== PF3D7_1475500, LCCL domain-containing protein in Plasmodium falciparum ==

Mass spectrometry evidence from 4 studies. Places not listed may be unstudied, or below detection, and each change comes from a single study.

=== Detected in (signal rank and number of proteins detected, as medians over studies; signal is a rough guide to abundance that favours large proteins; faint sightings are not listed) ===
stage V gametocytes: rank 93 of 2300 (1 study)
cultured cells: rank 870 of 4100 (1 study)
gametocytes: rank 2200 of 4300 (1 study)

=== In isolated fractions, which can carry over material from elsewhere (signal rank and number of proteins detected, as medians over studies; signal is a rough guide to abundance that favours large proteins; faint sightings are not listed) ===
gametocytes, 45-60% sucrose fraction: rank 12 of 1700 (1 study)
gametocytes, 35-45% sucrose fraction: rank 15 of 1700 (1 study)
gametocytes, 25-35% sucrose fraction: rank 60 of 1600 (1 study)

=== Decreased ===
Plasmodium falciparum parasites in cultured human red blood cells, whole cell lysate; GID1 knockout vs wild type: 2.3x (n=5)
Plasmodium falciparum parasites in cultured human red blood cells, whole cell lysate; GID2 knockout vs wild type: 3.6x (n=5)
Plasmodium falciparum gametocytes in cultured human red blood cells; GD1 knockout vs wild type, day 3: 1.8x (n=5)
Plasmodium falciparum gametocytes in cultured human red blood cells; GD1 knockout vs wild type, day 5: 2.8x (n=5)

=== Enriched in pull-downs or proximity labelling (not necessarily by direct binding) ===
anti-FLAG pull-downs from stage V gametocytes of Plasmodium falciparum NF54/iGP2; Pfs230-FLAG pull-down vs wild-type (untagged) pull-down: 3.5x (n=3)